**apeh, Acyl-peptide hydrolase, Danio rerio**

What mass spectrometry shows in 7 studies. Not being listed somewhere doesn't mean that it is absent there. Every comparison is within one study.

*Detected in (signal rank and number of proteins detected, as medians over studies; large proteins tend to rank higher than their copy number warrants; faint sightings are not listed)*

- sperm	#550 of 4700 (1 study)
- endothelial cells	#1100 of 2000 (1 study)
- embryo	#3200 of 7700 (1 study)
- atrium	#3000 of 5300 (1 study)
- liver	#3000 of 5200 (1 study)
- ventricle	#3200 of 5000 (1 study)
- larval trunk	#3800 of 5700 (1 study)
- larva	#4100 of 6000 (1 study)